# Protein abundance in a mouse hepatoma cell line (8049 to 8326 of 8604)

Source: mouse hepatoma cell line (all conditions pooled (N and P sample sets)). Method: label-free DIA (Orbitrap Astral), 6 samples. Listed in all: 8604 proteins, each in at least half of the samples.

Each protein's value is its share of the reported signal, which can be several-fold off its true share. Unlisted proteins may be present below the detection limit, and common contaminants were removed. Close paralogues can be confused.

symbol	protein id	name	amount (ppm)	detected in
Zfp275	Q3UQ14	Zinc finger protein 275	2.1	6/6
Ptov1	Q91VU8	Prostate tumor-overexpressed gene 1 protein homolog	2.1	5/6
Pdk4	O70571	[Pyruvate dehydrogenase (acetyl-transferring)] kinase isozyme 4, mitochondrial	2.1	6/6
Mynn	Q99MD8	Myoneurin	2.1	6/6
Prkx	Q922R0	cAMP-dependent protein kinase catalytic subunit PRKX	2.1	5/6
Fdft1	P53798	Squalene synthase	2.1	5/6
Adipor1	Q91VH1	Adiponectin receptor protein 1	2.1	5/6
Sulf2	Q8CFG0	Extracellular sulfatase Sulf-2	2.1	6/6
Nfkbil1	O88995	NF-kappa-B inhibitor-like protein 1	2.1	6/6
Bcl2	P10417	Apoptosis regulator Bcl-2	2.1	3/6
Rundc1	Q0VDN7	RUN domain-containing protein 1	2.1	4/6
Bcl3	Q9Z2F6	B-cell lymphoma 3 protein homolog	2.1	6/6
Slc25a43	A2A3V2	Solute carrier family 25 member 43	2.1	6/6
Armc5	Q5EBP3	Armadillo repeat-containing protein 5	2.1	5/6
Obi1	Q8K2Y0	ORC ubiquitin ligase 1	2.1	6/6
Slc2a8	Q9JIF3	Solute carrier family 2, facilitated glucose transporter member 8	2.1	5/6
Kitlg	P20826	Kit ligand	2.1	6/6
Znf445	Q8R2V3	Zinc finger protein 445	2.1	5/6
Cabp1	Q9JLK7	Calcium-binding protein 1	2.1	6/6
Ube3b	Q9ES34	Ubiquitin-protein ligase E3B	2.1	6/6
Serac1	Q3U213	Protein SERAC1	2.1	5/6
Sema6b	O54951	Semaphorin-6B	2.1	6/6
Fam221a	Q8C790	Protein FAM221A	2.1	5/6
Ppp2r3c	Q9JK24	Serine/threonine-protein phosphatase 2A regulatory subunit B'' subunit gamma	2.1	5/6
Kmt2e	Q3UG20	Inactive histone-lysine N-methyltransferase 2E	2.1	6/6
Smo	P56726	Protein smoothened	2.1	5/6
Zbtb22	Q9Z0G7	Zinc finger and BTB domain-containing protein 22	2.1	6/6
Sepsecs	Q6P6M7	O-phosphoseryl-tRNA(Sec) selenium transferase	2.1	6/6
Eepd1	Q3TGW2	Endonuclease/exonuclease/phosphatase family domain-containing protein 1	2.1	6/6
Wdr37	Q8CBE3	WD repeat-containing protein 37	2.1	6/6
Mybl1	P51960	Myb-related protein A	2	5/6
Lats2	Q7TSJ6	Serine/threonine-protein kinase LATS2	2	5/6
Dhx40	Q6PE54	Probable ATP-dependent RNA helicase DHX40	2	6/6
Padi1	Q9Z185	Protein-arginine deiminase type-1	2	5/6
Gtf3c6	Q9D8P7	General transcription factor 3C polypeptide 6	2	6/6
Tead4	Q62296	Transcriptional enhancer factor TEF-3	2	5/6
Kdm7a	Q3UWM4	Lysine-specific demethylase 7A	2	6/6
Asb1	Q9WV74	Ankyrin repeat and SOCS box protein 1	2	6/6
Otud1	Q9CUB6	OTU domain-containing protein 1	2	5/6
Ilrun	Q3TT38	Protein ILRUN	2	6/6
Tmem62	Q8BXJ9	Transmembrane protein 62	2	5/6
Gcna	A0A1D9BZF0	Germ cell nuclear acidic protein	2	6/6
Lrrc8e	Q66JT1	Volume-regulated anion channel subunit LRRC8E	2	6/6
Pwwp4d	A2BG95	PWWP domain containing 4D	2	4/6
Maml1	Q6T264	Mastermind-like protein 1	2	5/6
Cep112	Q5PR68	Centrosomal protein of 112 kDa	2	5/6
Fam222a	Q6PGH4	Protein FAM222A	2	3/6
Dennd4a	E9Q8V6	DENN/MADD domain containing 4A	2	5/6
Znf316	Q6PGE4	Zinc finger protein 316	2	6/6
Slc30a4	O35149	Probable proton-coupled zinc antiporter SLC30A4	2	6/6
Bco2	Q99NF1	Carotenoid-cleaving dioxygenase, mitochondrial	2	5/6
Pknox2	Q8BG99	Homeobox protein PKNOX2	2	4/6
Nprl2	Q9WUE4	GATOR1 complex protein NPRL2	2	6/6
Paqr7	Q80ZE4	Membrane progestin receptor alpha	2	3/6
Atxn7l2	B7ZCC3	Ataxin 7-like 2	2	5/6
Fam111a	Q9D2L9	Serine protease FAM111A	2	4/6
Cdh16	O88338	Cadherin-16	2	3/6
Idnk	Q8R0J8	Probable gluconokinase	2	5/6
Mob3b	Q8VE04	MOB kinase activator 3B	2	4/6
F3	P20352	Tissue factor	2	3/6
Dip2c	B2RQ71	Dip2c protein	2	6/6
Cdc37l1	Q9CZP7	Hsp90 co-chaperone Cdc37-like 1	2	6/6
Ctnnal1	O88327	Alpha-catulin	2	6/6
Rubcn	Q80U62	Run domain Beclin-1-interacting and cysteine-rich domain-containing protein	2	6/6
Lrig3	Q6P1C6	Leucine-rich repeats and immunoglobulin-like domains protein 3	2	6/6
P2ry14	Q9ESG6	P2Y purinoceptor 14	2	5/6
Angel1	Q8VCU0	Protein angel homolog 1	2	6/6
Dnal1	Q05A62	Dynein axonemal light chain 1	1.9	5/6
Timp1	P12032	Metalloproteinase inhibitor 1	1.9	5/6
Pomk	Q3TUA9	Protein O-mannose kinase	1.9	6/6
Poc1a	Q8JZX3	POC1 centriolar protein homolog A	1.9	5/6
Anks3	Q9CZK6	Ankyrin repeat and SAM domain-containing protein 3	1.9	5/6
Trpm4	Q7TN37	Transient receptor potential cation channel subfamily M member 4	1.9	5/6
Ccdc14	Q8K2J4	Coiled-coil domain-containing protein 14	1.9	6/6
Gtf2ird2	Q99NI3	General transcription factor II-I repeat domain-containing protein 2	1.9	3/6
Mocs2	Q9Z223	Molybdopterin synthase catalytic subunit	1.9	6/6
Ube2w	Q8VDW4	Ubiquitin-conjugating enzyme E2 W	1.9	5/6
Maf1	Q9D0U6	Repressor of RNA polymerase III transcription MAF1 homolog	1.9	5/6
Tmem184b	Q8BG09	Transmembrane protein 184B	1.9	4/6
Tbc1d7	Q9D0K0	TBC1 domain family member 7	1.9	5/6
Gbp7	Q91Z40	Guanylate-binding protein 7	1.9	6/6
Zfp462	Q69ZA0	MKIAA1803 protein	1.9	5/6
Poll	Q9QXE2	DNA polymerase lambda	1.9	6/6
Steap1	Q9CWR7	STEAP1 protein	1.9	6/6
Zbtb8a	Q9CWH1	Zinc finger and BTB domain-containing protein 8A	1.9	5/6
Mtf1	Q07243	Metal regulatory transcription factor 1	1.9	6/6
Srl	Q7TQ48	Sarcalumenin	1.9	3/6
Dennd4b	Q3U1Y4	DENN domain-containing protein 4B	1.9	5/6
Zfp873	A0A1B0GT64	Zinc finger protein 873	1.9	6/6
Mcm8	Q9CWV1	DNA helicase MCM8	1.9	3/6
Thoc2l	E9Q5E2	THO complex subunit 2	1.9	5/6
Agtpbp1	Q641K1	Cytosolic carboxypeptidase 1	1.9	4/6
Adamtsl4	Q80T21	ADAMTS-like protein 4	1.9	6/6
Clcn6	O35454	H(+)/Cl(-) exchange transporter 6	1.9	5/6
Med6	Q921D4	Mediator of RNA polymerase II transcription subunit 6	1.9	5/6
E4f1	Q8CCE9	Transcription factor E4F1	1.9	6/6
Pank1	Q8K4K6	Pantothenate kinase 1	1.9	6/6
Bmp7	P23359	Bone morphogenetic protein 7	1.9	6/6
Ccdc66	Q6NS45	Coiled-coil domain-containing protein 66	1.9	5/6
Zfp398	E9Q569	Zinc finger protein 398	1.8	5/6
Slc36a4	Q8CH36	Neutral amino acid uniporter 4	1.8	3/6
Fbxl17	Q9QZN1	F-box/LRR-repeat protein 17	1.8	5/6
Cbarp	Q66L44	Voltage-dependent calcium channel beta subunit-associated regulatory protein	1.8	6/6
Znf496	Q5SXI5	Zinc finger protein 496	1.8	6/6
Znf410	Q8BKX7	Zinc finger protein 410	1.8	6/6
Ccdc25	Q78PG9	Coiled-coil domain-containing protein 25	1.8	5/6
Zscan25	B2RX31	Zinc finger and SCAN domain-containing protein 21	1.8	6/6
Fam110a	Q8R184	Protein FAM110A	1.8	5/6
2810459M11Rik	B7ZMV2	C2orf72-like C-terminal domain-containing protein	1.8	5/6
Tmem222	Q8BVA2	Transmembrane protein 222	1.8	4/6
Dusp23	Q6NT99	Dual specificity protein phosphatase 23	1.8	6/6
Slc16a6	B1AT66	Monocarboxylate transporter 7	1.8	5/6
Cdc25b	P30306	M-phase inducer phosphatase 2	1.8	3/6
Sult1a1	P52840	Sulfotransferase 1A1	1.8	4/6
Krba1	Q6NXZ1	Protein KRBA1	1.8	5/6
Rfwd3	Q8CIK8	E3 ubiquitin-protein ligase RFWD3	1.8	5/6
Limd2	Q8BGB5	LIM domain-containing protein 2	1.8	5/6
Pnpla7	A2AJ88	Patatin-like phospholipase domain-containing protein 7	1.8	5/6
RP23-376N23.5-001	A2ART2	Zinc finger protein 966	1.8	5/6
Eef2k	O08796	Eukaryotic elongation factor 2 kinase	1.8	4/6
Pogk	Q80TC5	Pogo transposable element with KRAB domain	1.8	6/6
Wdr53	Q9DB94	WD repeat-containing protein 53	1.8	6/6
Usp2	O88623	Ubiquitin carboxyl-terminal hydrolase 2	1.8	4/6
Ficd	Q8BIX9	Protein adenylyltransferase FICD	1.8	4/6
Fam168a	Q8BGZ2	Protein FAM168A	1.8	3/6
Nova2	A0A1W2P872	RNA-binding protein Nova-2	1.8	6/6
Slc25a39	Q9D8K8	Mitochondrial glutathione transporter SLC25A39	1.8	5/6
Ctdspl	P58465	CTD small phosphatase-like protein	1.8	4/6
Mmd	Q9CQY7	Monocyte to macrophage differentiation factor	1.8	5/6
Rgl3	Q3UYI5	Ral guanine nucleotide dissociation stimulator-like 3	1.8	6/6
Ciao2b	Q9D187	Cytosolic iron-sulfur assembly component 2B	1.8	5/6
Pde4a	O89084	3',5'-cyclic-AMP phosphodiesterase 4A	1.8	6/6
Rffl	Q6ZQM0	E3 ubiquitin-protein ligase rififylin	1.8	6/6
Man1c1	Q6NXK9	alpha-1,2-Mannosidase	1.8	5/6
Dzip3	Q7TPV2	E3 ubiquitin-protein ligase DZIP3	1.8	5/6
Phospho2	Q9D9M5	Pyridoxal phosphate phosphatase PHOSPHO2	1.8	3/6
Mylk	Q6PDN3	Myosin light chain kinase, smooth muscle	1.8	5/6
Qpctl	Q8BH73	Glutaminyl-peptide cyclotransferase-like protein	1.8	5/6
Atp13a2	Q9CTG6	Polyamine-transporting ATPase 13A2	1.8	6/6
Rnf168	Q80XJ2	E3 ubiquitin-protein ligase RNF168	1.8	5/6
Cyb5d2	Q5SSH8	Neuferricin	1.8	4/6
Zbtb34	A2ATY4	Zinc finger and BTB domain containing 34	1.8	5/6
Polh	Q9JJN0	DNA polymerase eta	1.8	6/6
Eme1	Q8BJW7	Structure-specific endonuclease subunit EME1	1.8	5/6
Zfp324	Q78F42	Zinc finger protein 324	1.8	6/6
Trim39	Q9ESN2	E3 ubiquitin-protein ligase TRIM39	1.8	6/6
Psd4	Q8BLR5	PH and SEC7 domain-containing protein 4	1.8	6/6
4921524J17Rik	Q9CZ14	CE087 protein	1.8	4/6
Lrp11	Q8CB67	Low-density lipoprotein receptor-related protein 11	1.7	6/6
Flvcr2	Q91X85	Choline/ethanolamine transporter FLVCR2	1.7	6/6
Prox1	P48437	Prospero homeobox protein 1	1.7	5/6
Tmem127	Q8BGP5	Transmembrane protein 127	1.7	3/6
Fbxo5	Q7TSG3	F-box only protein 5	1.7	3/6
Col16a1	Q8BLX7	Collagen alpha-1(XVI) chain	1.7	6/6
Lif	P09056	Leukemia inhibitory factor	1.7	4/6
Smad7	O35253	Mothers against decapentaplegic homolog 7	1.7	6/6
Zfp626	A0A0U1RQ84	Zinc finger protein 626	1.7	4/6
Q5XFZ0	Q5XFZ0	UPF0711 protein C18orf21 homolog	1.7	6/6
Mphosph9	A6H5Y1	M-phase phosphoprotein 9	1.7	6/6
Ufsp1	Q9CZP0	Ufm1-specific protease 1	1.7	5/6
Vcam1	P29533	Vascular cell adhesion protein 1	1.7	4/6
Srxn1	Q9D975	Sulfiredoxin-1	1.7	4/6
Tsr2	Q8C8T8	Pre-rRNA-processing protein TSR2 homolog	1.7	3/6
Cep20	Q9CZS3	Centrosomal protein 20	1.7	4/6
Copz2	Q9JHH9	Coatomer subunit zeta-2	1.7	4/6
Snx24	Q9CRB0	Sorting nexin-24	1.7	5/6
Depdc7	Q91WS7	DEP domain-containing protein 7	1.7	6/6
Wee1	P47810	Wee1-like protein kinase	1.7	4/6
Postn	Q62009	Periostin	1.7	6/6
Rps6kb2	Q9Z1M4	Ribosomal protein S6 kinase beta-2	1.7	5/6
Mettl14	Q3UIK4	N(6)-adenosine-methyltransferase non-catalytic subunit METTL14	1.7	6/6
Htra3	Q9D236	Serine protease HTRA3	1.7	3/6
Paip2b	Q91W45	Polyadenylate-binding protein-interacting protein 2B	1.7	6/6
Zfp160	E9Q459	Zinc finger protein 160	1.6	4/6
Smox	Q99K82	Spermine oxidase	1.6	5/6
Itfg2	Q91WI7	KICSTOR complex protein ITFG2	1.6	6/6
Recql4	Q75NR7	ATP-dependent DNA helicase Q4	1.6	4/6
Ubxn8	Q9QZ49	UBX domain-containing protein 8	1.6	6/6
Tmtc2	Q56A06	Protein O-mannosyl-transferase TMTC2	1.6	5/6
Ccdc61	Q3UJV1	Centrosomal protein CCDC61	1.6	6/6
Lrrcc1	Q69ZB0	Leucine-rich repeat and coiled-coil domain-containing protein 1	1.6	6/6
Trim7	Q923T7	E3 ubiquitin-protein ligase TRIM7	1.6	5/6
Plekha8	Q80W71	Pleckstrin homology domain-containing family A member 8	1.6	5/6
Atp6v0c	P63082	V-type proton ATPase 16 kDa proteolipid subunit c	1.6	5/6
Cdc45	Q9Z1X9	Cell division control protein 45 homolog	1.6	4/6
Chchd10	Q2V056	CHCH domain-containing protein	1.6	5/6
Gas8	Q60779	Dynein regulatory complex subunit 4	1.6	6/6
Foxo3	Q9WVH4	Forkhead box protein O3	1.6	5/6
Cyp4f17	G3UW78	Cytochrome P450, family 4, subfamily f, polypeptide 17	1.6	4/6
Ccdc126	Q8BIS8	Coiled-coil domain-containing protein 126	1.6	6/6
Tspan5	P62080	Tetraspanin-5	1.6	4/6
Mmp28	Q8CGV8	Matrix metallopeptidase 28 (epilysin)	1.6	5/6
AU018091	E9PWS4	Expressed sequence AU018091	1.6	3/6
Rap1gap2	Q5SVL6	Rap1 GTPase-activating protein 2	1.6	5/6
Armc9	Q9D2I5	LisH domain-containing protein ARMC9	1.6	5/6
Sfmbt1	Q9JMD1	Scm-like with four MBT domains protein 1	1.6	6/6
Tesk2	Q8VCT9	Dual specificity testis-specific protein kinase 2	1.6	6/6
Mef2c	A0A0H2UKB6	Myocyte enhancer factor 2C	1.6	4/6
Nxn	P97346	Nucleoredoxin	1.6	5/6
Ncoa7	Q6DFV7	Nuclear receptor coactivator 7	1.6	5/6
Slc38a9	Q8BGD6	Neutral amino acid transporter 9	1.6	4/6
Nthl1	O35980	Endonuclease III-like protein 1	1.6	6/6
Hps1	O08983	BLOC-3 complex member HPS1	1.6	3/6
1810009N02Rik	Q9D927	Uncharacterized protein	1.6	6/6
Tead2	P48301	Transcriptional enhancer factor TEF-4	1.6	6/6
Kiaa1328	Q6NZK5	Protein hinderin	1.6	5/6
Creb3	Q61817	Cyclic AMP-responsive element-binding protein 3	1.6	3/6
Cirbp	P60824	Cold-inducible RNA-binding protein	1.6	5/6
Usp35	M0QWN7	ubiquitinyl hydrolase 1	1.6	6/6
Atf5	O70191	Cyclic AMP-dependent transcription factor ATF-5	1.6	5/6
Strada	Q3UUJ4	STE20-related kinase adapter protein alpha	1.6	5/6
Kyat1	Q8BTY1	Kynurenine--oxoglutarate transaminase 1	1.5	3/6
Tyro3	P55144	Tyrosine-protein kinase receptor TYRO3	1.5	5/6
Limk1	P53668	LIM domain kinase 1	1.5	5/6
Abcg1	Q64343	ATP-binding cassette sub-family G member 1	1.5	3/6
Znf8	Q8BGV5	Zinc finger protein 8	1.5	4/6
Znf12	Q7TSI0	Zinc finger protein 12	1.5	6/6
Clk4	O35493	Dual specificity protein kinase CLK4	1.5	5/6
Fbxl3	Q8C4V4	F-box/LRR-repeat protein 3	1.5	4/6
Jmjd7	P0C872	Bifunctional peptidase and (3S)-lysyl hydroxylase Jmjd7	1.5	5/6
Engase	Q8BX80	Cytosolic endo-beta-N-acetylglucosaminidase	1.5	4/6
Plekhm3	Q8BM47	Pleckstrin homology domain-containing family M member 3	1.5	5/6
Klk10	A0A0B6VJJ9	Kallikrein related-peptidase 10	1.5	6/6
Map2k5	Q9WVS7	Dual specificity mitogen-activated protein kinase kinase 5	1.5	6/6
Mplkip	Q9D011	M-phase-specific PLK1-interacting protein	1.5	3/6
Ccdc71l	E9Q4T4	Coiled-coil domain containing 71 like	1.5	5/6
Slc35c2	Q8VCX2	Solute carrier family 35 member C2	1.5	4/6
Col6a3	A0A087WS16	Collagen, type VI, alpha 3	1.5	3/6
Znf672	Q99LH4	Zinc finger protein 672	1.5	4/6
Sesn2	P58043	Sestrin-2	1.5	3/6
Slc26a11	Q80ZD3	Sodium-independent sulfate anion transporter	1.5	6/6
Q6ZQL9	Q6ZQL9	cDNA fis, clone TRACH3022910, highly similar to Mus musculus interferon-g induced GTPase (Gtpi-pending)	1.5	6/6
Fam13b	Q8K2H3	Protein FAM13B	1.5	6/6
Fbxw9	F8VPX2	F-box and WD-40 domain protein 9	1.5	6/6
Lrrc14	Q8VC16	Leucine-rich repeat-containing protein 14	1.5	4/6
St7l	Q8K4P7	Suppressor of tumorigenicity 7 protein-like	1.5	4/6
Zfp51	Q3U4L8	Zinc finger protein 51	1.5	6/6
Zscan2	Q07230	Zinc finger and SCAN domain-containing protein 2	1.5	6/6
Pon1	P52430	Serum paraoxonase/arylesterase 1	1.5	3/6
Tigd2	Q0VBL1	Tigger transposable element-derived protein 2	1.5	6/6
Tm2d1	Q99MB3	TM2 domain-containing protein 1	1.4	4/6
Adgra3	Q7TT36	Adhesion G protein-coupled receptor A3	1.4	6/6
Zfp729b	Q80VN4	AA987161 protein	1.4	5/6
Rmnd5b	Q91YQ7	E3 ubiquitin-protein transferase RMND5B	1.4	4/6
Sclt1	G5E861	Sodium channel and clathrin linker 1	1.4	6/6
Pde3b	Q61409	cGMP-inhibited 3',5'-cyclic phosphodiesterase 3B	1.4	6/6
Mocs3	A2BDX3	Adenylyltransferase and sulfurtransferase MOCS3	1.4	5/6
Chtf8	P0CG15	Chromosome transmission fidelity protein 8 homolog	1.4	4/6
Zranb3	Q6NZP1	DNA annealing helicase and endonuclease ZRANB3	1.4	3/6
Exo1	Q9QZ11	Exonuclease 1	1.4	3/6
Klhdc3	Q8VEM9	Kelch domain-containing protein 3	1.4	4/6
Akr1b7	P21300	Aldo-keto reductase family 1 member B7	1.4	5/6
Crcp	O35427	DNA-directed RNA polymerase III subunit RPC9	1.4	6/6
Acnat2	Q8BGG9	Acyl-coenzyme A amino acid N-acyltransferase 2	1.4	6/6
Gm14403	A2BFU4	Predicted gene 14403	1.4	5/6
Zfp870	J3QMA4	Zinc finger protein 870	1.4	4/6
Hes1	P35428	Transcription factor HES-1	1.4	6/6
Hacl1	Q9QXE0	2-hydroxyacyl-CoA lyase 1	1.4	5/6
Letm2	Q7TNU7	LETM1 domain-containing protein LETM2, mitochondrial	1.4	5/6
Tmem183	Q9JJB9	Transmembrane protein 183	1.4	5/6
Atl1	Q8BH66	Atlastin-1	1.4	6/6
Znf532	Q6NXK2	Zinc finger protein 532	1.4	6/6
Cep57l1	Q8VDS7	Centrosomal protein CEP57L1	1.4	4/6
Il13ra1	O09030	Interleukin-13 receptor subunit alpha-1	1.4	3/6
Adamts14	B2RXR8	A disintegrin-like and metallopeptidase (Reprolysin type) with thrombospondin type 1 motif, 14	1.4	6/6
Shroom1	Q5SX79	Protein Shroom1	1.4	6/6
Zfp119b	Q52L69	BC031441 protein	1.4	4/6
Fbrsl1	A0A571BFB2	Fibrosin-like 1	1.4	4/6
Agt	P11859	Angiotensinogen	1.4	3/6
Sox4	Q06831	Transcription factor SOX-4	1.3	6/6
Hrob	Q32P12	Homologous recombination OB-fold protein	1.3	3/6
Scmh1	Q8K214	Polycomb protein SCMH1	1.3	5/6
Arg2	O08691	Arginase-2, mitochondrial	1.3	4/6
Cry1	P97784	Cryptochrome-1	1.3	6/6
Rnf146	Q9CZW6	E3 ubiquitin-protein ligase RNF146	1.3	5/6
Slc37a2	Q9WU81	Glucose-6-phosphate exchanger SLC37A2	1.3	5/6
Bcl2l12	Q9D3J3	BCL2-like 12 (proline rich)	1.3	3/6
Znf579	Q80VM4	Zinc finger protein 579	1.3	4/6